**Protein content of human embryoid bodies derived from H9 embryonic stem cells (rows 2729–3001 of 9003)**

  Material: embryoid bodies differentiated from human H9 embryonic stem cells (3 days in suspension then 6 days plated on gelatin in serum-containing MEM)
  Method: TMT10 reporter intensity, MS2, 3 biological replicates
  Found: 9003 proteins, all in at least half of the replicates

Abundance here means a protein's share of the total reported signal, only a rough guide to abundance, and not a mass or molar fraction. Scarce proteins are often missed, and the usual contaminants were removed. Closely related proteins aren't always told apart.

  AMPH Amphiphysin  99 ppm
  ATAD1 Outer mitochondrial transmembrane helix translocase  99 ppm
  POFUT2 GDP-fucose protein O-fucosyltransferase 2  99 ppm
  PSPH Phosphoserine phosphatase  99 ppm
  TMED2 Transmembrane emp24 domain-containing protein 2  99 ppm
  CPVL Probable serine carboxypeptidase CPVL  99 ppm
  PCID2 PCI domain-containing protein 2  99 ppm
  NCBP3 Nuclear cap-binding protein subunit 3  99 ppm
  GNPNAT1 Glucosamine 6-phosphate N-acetyltransferase  99 ppm
  AP3S1 AP-3 complex subunit sigma-1  99 ppm
  SLC4A7 Sodium bicarbonate cotransporter 3  99 ppm
  CHEK1 Serine/threonine-protein kinase Chk1  99 ppm
  PATZ1 POZ-, AT hook-, and zinc finger-containing protein 1  99 ppm
  SCAF4 SR-related and CTD-associated factor 4  99 ppm
  RPS6KA3 Ribosomal protein S6 kinase alpha-3  99 ppm
  SPATS2L SPATS2-like protein  99 ppm
  MARK3 MAP/microtubule affinity-regulating kinase 3  99 ppm
  TBC1D5 TBC1 domain family member 5  99 ppm
  NLE1 Notchless protein homolog 1  99 ppm
  TOPBP1 DNA topoisomerase 2-binding protein 1  99 ppm
  OARD1 ADP-ribose glycohydrolase OARD1  99 ppm
  GRWD1 Glutamate-rich WD repeat-containing protein 1  99 ppm
  TDP1 Tyrosyl-DNA phosphodiesterase 1  99 ppm
  FBXO30 F-box only protein 30  98 ppm
  RAP1B/RAP1BL Ras-related protein Rap-1b  98 ppm
  TAF4 Transcription initiation factor TFIID subunit 4  98 ppm
  CHEK2 Serine/threonine-protein kinase Chk2  98 ppm
  MRPL19 Large ribosomal subunit protein bL19m  98 ppm
  ZNF622 Cytoplasmic 60S subunit biogenesis factor ZNF622  98 ppm
  AAMP Angio-associated migratory cell protein  98 ppm
  DYNLL2 Dynein light chain 2, cytoplasmic  98 ppm
  RAB34 Ras-related protein Rab-34  98 ppm
  PIP5K1C Phosphatidylinositol 4-phosphate 5-kinase type-1 gamma  98 ppm
  MIOS GATOR2 complex protein MIOS  98 ppm
  EHD2 EH domain-containing protein 2  98 ppm
  ARF4 ADP-ribosylation factor 4  98 ppm
  GPX8 Probable glutathione peroxidase 8  98 ppm
  TRUB1 Pseudouridylate synthase TRUB1  98 ppm
  PAWR PRKC apoptosis WT1 regulator protein  98 ppm
  GINS3 DNA replication complex GINS protein PSF3  98 ppm
  SCAF1 Splicing factor, arginine/serine-rich 19  98 ppm
  PDE12 2',5'-phosphodiesterase 12  98 ppm
  RPS28 Small ribosomal subunit protein eS28  97 ppm
  BOP1 Ribosome biogenesis protein BOP1  97 ppm
  RABGEF1 Rab5 GDP/GTP exchange factor  97 ppm
  PRKAA1 5'-AMP-activated protein kinase catalytic subunit alpha-1  97 ppm
  PTMS Parathymosin  97 ppm
  CISD2 CDGSH iron-sulfur domain-containing protein 2  97 ppm
  FKBP1A Peptidyl-prolyl cis-trans isomerase FKBP1A  97 ppm
  ZNF217 Zinc finger protein 217  97 ppm
  RPP30 Ribonuclease P protein subunit p30  97 ppm
  ATAD3A ATPase family AAA domain-containing protein 3A  97 ppm
  VPS26B Vacuolar protein sorting-associated protein 26B  97 ppm
  MRPL38 Large ribosomal subunit protein mL38  97 ppm
  SUMO2 Small ubiquitin-related modifier 2  97 ppm
  ZBTB10 Zinc finger and BTB domain-containing protein 10  97 ppm
  RPL27A Large ribosomal subunit protein uL15  97 ppm
  SH3GLB2 Endophilin-B2  97 ppm
  BAG5 BAG family molecular chaperone regulator 5  97 ppm
  ATG4B Cysteine protease ATG4B  97 ppm
  MEAK7 MTOR-associated protein MEAK7  96 ppm
  ARIH1 E3 ubiquitin-protein ligase ARIH1  96 ppm
  FNBP1 Formin-binding protein 1  96 ppm
  MTA3 Metastasis-associated protein MTA3  96 ppm
  GUSB Beta-glucuronidase  96 ppm
  SLC1A5 Neutral amino acid transporter B(0)  96 ppm
  NDUFAF2 NADH dehydrogenase [ubiquinone] 1 alpha subcomplex assembly factor 2  96 ppm
  APLP2 Amyloid beta precursor like protein 2  96 ppm
  EMSY BRCA2-interacting transcriptional repressor EMSY  96 ppm
  METTL13 eEF1A lysine and N-terminal methyltransferase  96 ppm
  DPF2 Zinc finger protein ubi-d4  96 ppm
  DCAF7 DDB1- and CUL4-associated factor 7  96 ppm
  RAB23 Ras-related protein Rab-23  96 ppm
  GLS Glutaminase kidney isoform, mitochondrial  96 ppm
  ARMCX1 Armadillo repeat-containing X-linked protein 1  96 ppm
  LIMD2 LIM domain-containing protein 2  96 ppm
  CEP290 Centrosomal protein of 290 kDa  96 ppm
  ALDH1L2 Mitochondrial 10-formyltetrahydrofolate dehydrogenase  96 ppm
  OPLAH 5-oxoprolinase  96 ppm
  VPS11 Vacuolar protein sorting-associated protein 11 homolog  96 ppm
  LARP4 La-related protein 4  95 ppm
  MYDGF Myeloid-derived growth factor  95 ppm
  ZNF451 E3 SUMO-protein ligase ZNF451  95 ppm
  GALNT1 Polypeptide N-acetylgalactosaminyltransferase 1  95 ppm
  AKT2 RAC-beta serine/threonine-protein kinase  95 ppm
  MAP4K3 Mitogen-activated protein kinase kinase kinase kinase 3  95 ppm
  BICD2 Protein bicaudal D homolog 2  95 ppm
  TELO2 Telomere length regulation protein TEL2 homolog  95 ppm
  H1-1 Histone H1.1  95 ppm
  SIX6 Homeobox protein SIX6  95 ppm
  NUDCD3 NudC domain-containing protein 3  95 ppm
  TUBG1/TUBG2 Tubulin gamma-1 chain  95 ppm
  USP25 Ubiquitin carboxyl-terminal hydrolase 25  95 ppm
  PCYT1A Choline-phosphate cytidylyltransferase A  95 ppm
  SERPINB1 Leukocyte elastase inhibitor  95 ppm
  WIPF2 WAS/WASL-interacting protein family member 2  95 ppm
  ATG16L1 Autophagy-related protein 16-1  95 ppm
  EMD Emerin  95 ppm
  TPMT Thiopurine S-methyltransferase  95 ppm
  SLC25A12 Electrogenic aspartate/glutamate antiporter SLC25A12, mitochondrial  94 ppm
  ATP5MG ATP synthase F(0) complex subunit g, mitochondrial  94 ppm
  HMGA1 High mobility group protein HMG-I/HMG-Y  94 ppm
  UAP1 UDP-N-acetylhexosamine pyrophosphorylase  94 ppm
  ACBD7 Acyl-CoA-binding domain-containing protein 7  94 ppm
  USP36 Ubiquitin carboxyl-terminal hydrolase 36  94 ppm
  ATP6V0D1 V-type proton ATPase subunit d 1  94 ppm
  POLDIP2 Polymerase delta-interacting protein 2  94 ppm
  RPLP1 Large ribosomal subunit protein P1  94 ppm
  LSM14A Protein LSM14 homolog A  94 ppm
  RPRD1B Regulation of nuclear pre-mRNA domain-containing protein 1B  94 ppm
  LRRFIP2 Leucine-rich repeat flightless-interacting protein 2  94 ppm
  CDCA8 Borealin  94 ppm
  ZNF219 Zinc finger protein 219  94 ppm
  CNOT10 CCR4-NOT transcription complex subunit 10  94 ppm
  PMS2 Mismatch repair endonuclease PMS2  94 ppm
  UBE2V2 Ubiquitin-conjugating enzyme E2 variant 2  94 ppm
  CENPE Centromere-associated protein E  94 ppm
  PFDN6 Prefoldin subunit 6  94 ppm
  HSPA4L Heat shock 70 kDa protein 4L  94 ppm
  LRSAM1 E3 ubiquitin-protein ligase LRSAM1  94 ppm
  MCTS1 Malignant T-cell-amplified sequence 1  93 ppm
  EEF1E1 Eukaryotic translation elongation factor 1 epsilon-1  93 ppm
  DNAJC19 Mitochondrial import inner membrane translocase subunit TIM14  93 ppm
  STRIP1 Striatin-interacting protein 1  93 ppm
  RIOK1 Serine/threonine-protein kinase RIO1  93 ppm
  MXRA7 Matrix-remodeling-associated protein 7  93 ppm
  FAM3C Protein FAM3C  93 ppm
  MAPK14 Mitogen-activated protein kinase 14  93 ppm
  HELZ Probable helicase with zinc finger domain  93 ppm
  NMD3 60S ribosomal export protein NMD3  93 ppm
  GSN Gelsolin  93 ppm
  RHPN2 Rhophilin-2  93 ppm
  ESRP1 Epithelial splicing regulatory protein 1  93 ppm
  VPS16 Vacuolar protein sorting-associated protein 16 homolog  93 ppm
  NUB1 NEDD8 ultimate buster 1  93 ppm
  CFAP20 Cilia- and flagella-associated protein 20  93 ppm
  TP53RK EKC/KEOPS complex subunit TP53RK  93 ppm
  RAC1 Ras-related C3 botulinum toxin substrate 1  93 ppm
  NAV2 Neuron navigator 2  93 ppm
  PACSIN3 Protein kinase C and casein kinase substrate in neurons protein 3  93 ppm
  SEL1L Protein sel-1 homolog 1  93 ppm
  UCHL3 Ubiquitin carboxyl-terminal hydrolase isozyme L3  93 ppm
  EPCAM Epithelial cell adhesion molecule  93 ppm
  EZH2 Histone-lysine N-methyltransferase EZH2  93 ppm
  QRSL1 Glutamyl-tRNA(Gln) amidotransferase subunit A, mitochondrial  93 ppm
  FOXRED1 FAD-dependent oxidoreductase domain-containing protein 1  93 ppm
  TRIP6 Thyroid receptor-interacting protein 6  93 ppm
  TPPP3 Tubulin polymerization-promoting protein family member 3  93 ppm
  TRAPPC12 Trafficking protein particle complex subunit 12  93 ppm
  POLR2C DNA-directed RNA polymerase II subunit RPB3  93 ppm
  PAAF1 Proteasomal ATPase-associated factor 1  93 ppm
  DAZAP1 DAZ-associated protein 1  93 ppm
  SRGAP2 SLIT-ROBO Rho GTPase-activating protein 2  92 ppm
  PLEKHA7 Pleckstrin homology domain-containing family A member 7  92 ppm
  MRPL45 Large ribosomal subunit protein mL45  92 ppm
  UBR1 E3 ubiquitin-protein ligase UBR1  92 ppm
  CFAP298 Cilia- and flagella-associated protein 298  92 ppm
  IRF2BPL Probable E3 ubiquitin-protein ligase IRF2BPL  92 ppm
  NCSTN Nicastrin  92 ppm
  ROBO1 Roundabout homolog 1  92 ppm
  TATDN1 Deoxyribonuclease TATDN1  92 ppm
  AKAP17A A-kinase anchor protein 17A  92 ppm
  RLF Zinc finger protein Rlf  92 ppm
  GTF3C3 General transcription factor 3C polypeptide 3  92 ppm
  DIABLO Diablo IAP-binding mitochondrial protein  92 ppm
  RUFY3 Protein RUFY3  92 ppm
  OGFOD1 Prolyl 3-hydroxylase OGFOD1  92 ppm
  RASA2 Ras GTPase-activating protein 2  92 ppm
  FSTL1 Follistatin-related protein 1  92 ppm
  PSME2 Proteasome activator complex subunit 2  92 ppm
  NDRG3 Protein NDRG3  92 ppm
  MFAP2 Microfibrillar-associated protein 2  92 ppm
  GNL1 Guanine nucleotide-binding protein-like 1  92 ppm
  COG4 Conserved oligomeric Golgi complex subunit 4  92 ppm
  CTSV Cathepsin L2  92 ppm
  TTC1 Tetratricopeptide repeat protein 1  92 ppm
  IFT122 Intraflagellar transport protein 122 homolog  92 ppm
  NRP2 Neuropilin-2  92 ppm
  RBBP9 Serine hydrolase RBBP9  92 ppm
  AMT Aminomethyltransferase, mitochondrial  92 ppm
  SPIN1 Spindlin-1  92 ppm
  ASCC1 Activating signal cointegrator 1 complex subunit 1  91 ppm
  ARHGEF18 Rho guanine nucleotide exchange factor 18  91 ppm
  CCDC50 Coiled-coil domain-containing protein 50  91 ppm
  MECP2 Methyl-CpG-binding protein 2  91 ppm
  FTH1 Ferritin heavy chain  91 ppm
  PLS1 Plastin-1  91 ppm
  CHAF1B Chromatin assembly factor 1 subunit B  91 ppm
  POLR2G DNA-directed RNA polymerase II subunit RPB7  91 ppm
  PICALM Phosphatidylinositol-binding clathrin assembly protein  91 ppm
  ABCD3 ATP-binding cassette sub-family D member 3  91 ppm
  KIAA1143 Uncharacterized protein KIAA1143  91 ppm
  TTI1 TELO2-interacting protein 1 homolog  91 ppm
  RPA2 Replication protein A 32 kDa subunit  91 ppm
  FAM118B Protein FAM118B  91 ppm
  SPINT1 Kunitz-type protease inhibitor 1  91 ppm
  POLD2 DNA polymerase delta subunit 2  91 ppm
  PSMB6 Proteasome subunit beta type-6  91 ppm
  SNX3 Sorting nexin-3  91 ppm
  TGFBI Transforming growth factor-beta-induced protein ig-h3  91 ppm
  USP22 Ubiquitin carboxyl-terminal hydrolase 22  91 ppm
  INTS12 Integrator complex subunit 12  91 ppm
  GPATCH8 G patch domain-containing protein 8  91 ppm
  CRK Adapter molecule crk  91 ppm
  SCCPDH Saccharopine dehydrogenase-like oxidoreductase  91 ppm
  SCARB2 Lysosome membrane protein 2  91 ppm
  VRTN Vertnin  91 ppm
  ROR1 Inactive tyrosine-protein kinase transmembrane receptor ROR1  90 ppm
  MAGT1 Dolichyl-diphosphooligosaccharide--protein glycosyltransferase subunit MAGT1  90 ppm
  MRPL10 Large ribosomal subunit protein uL10m  90 ppm
  FNDC3B Fibronectin type III domain-containing protein 3B  90 ppm
  CASC3 Protein CASC3  90 ppm
  MRPS5 Small ribosomal subunit protein uS5m  90 ppm
  CYCS Cytochrome c  90 ppm
  DAB2 Disabled homolog 2  90 ppm
  FYTTD1 UAP56-interacting factor  90 ppm
  TRMT1 tRNA (guanine(26)-N(2))-dimethyltransferase  90 ppm
  BACC1 BPTF-associated chromatin complex component 1  90 ppm
  FKBP7 Peptidyl-prolyl cis-trans isomerase FKBP7  90 ppm
  BAG2 BAG family molecular chaperone regulator 2  90 ppm
  DCK Deoxycytidine kinase  90 ppm
  NFRKB Nuclear factor related to kappa-B-binding protein  90 ppm
  ARG2 Arginase-2, mitochondrial  90 ppm
  COG2 Conserved oligomeric Golgi complex subunit 2  90 ppm
  PPP4R2 Serine/threonine-protein phosphatase 4 regulatory subunit 2  90 ppm
  CWF19L1 CWF19-like protein 1  90 ppm
  HOMER1 Homer protein homolog 1  90 ppm
  TNS1 Tensin-1  89 ppm
  HEATR6 HEAT repeat-containing protein 6  89 ppm
  SAP130 Histone deacetylase complex subunit SAP130  89 ppm
  PPAN Suppressor of SWI4 1 homolog  89 ppm
  MTCL1 Microtubule cross-linking factor 1  89 ppm
  UNC119B Protein unc-119 homolog B  89 ppm
  NAPG Gamma-soluble NSF attachment protein  89 ppm
  COL11A1 Collagen alpha-1(XI) chain  89 ppm
  TAF7 Transcription initiation factor TFIID subunit 7  89 ppm
  TERF2IP Telomeric repeat-binding factor 2-interacting protein 1  89 ppm
  NDUFS2 NADH dehydrogenase [ubiquinone] iron-sulfur protein 2, mitochondrial  89 ppm
  MAPKAPK2 MAP kinase-activated protein kinase 2  89 ppm
  AKAP8L A-kinase anchor protein 8-like  89 ppm
  ATG7 Ubiquitin-like modifier-activating enzyme ATG7  89 ppm
  PTPRK Receptor-type tyrosine-protein phosphatase kappa  89 ppm
  TSFM Elongation factor Ts, mitochondrial  89 ppm
  RFX1 MHC class II regulatory factor RFX1  89 ppm
  RAB21 Ras-related protein Rab-21  89 ppm
  PRPF38B Pre-mRNA-splicing factor 38B  89 ppm
  ATP6V0A1 V-type proton ATPase 116 kDa subunit a 1  89 ppm
  ARFIP2 Arfaptin-2  89 ppm
  CDK17 Cyclin-dependent kinase 17  89 ppm
  DHRS4 Dehydrogenase/reductase SDR family member 4  89 ppm
  PSME3IP1 PSME3-interacting protein  89 ppm
  F11R Junctional adhesion molecule A  89 ppm
  HLTF Helicase-like transcription factor  89 ppm
  CDH6 Cadherin-6  89 ppm
  DIP2A Disco-interacting protein 2 homolog A  88 ppm
  SFSWAP Splicing factor, suppressor of white-apricot homolog  88 ppm
  BPHL Serine hydrolase BPHL  88 ppm
  PREPL Prolyl endopeptidase-like  88 ppm
  MRTO4 mRNA turnover protein 4 homolog  88 ppm
  YEATS2 YEATS domain-containing protein 2  88 ppm
  TGOLN2 Trans-Golgi network integral membrane protein 2  88 ppm
  MAP2K2 Dual specificity mitogen-activated protein kinase kinase 2  88 ppm
  CSNK1A1/CSNK1A1L Casein kinase I isoform alpha  88 ppm
  NISCH Nischarin  88 ppm
  MRPL47 Large ribosomal subunit protein uL29m  88 ppm
  MTIF2 Translation initiation factor IF-2, mitochondrial  88 ppm
  WDR6 tRNA (34-2'-O)-methyltransferase regulator WDR6  88 ppm
  KIF1B Kinesin-like protein KIF1B  88 ppm
  NAB2 NGFI-A-binding protein 2  88 ppm
  SUPV3L1 ATP-dependent RNA helicase SUPV3L1, mitochondrial  88 ppm
  PAPSS2 Bifunctional 3'-phosphoadenosine 5'-phosphosulfate synthase 2  88 ppm
  NAGK N-acetyl-D-glucosamine kinase  88 ppm
  NQO1 NAD(P)H dehydrogenase [quinone] 1  88 ppm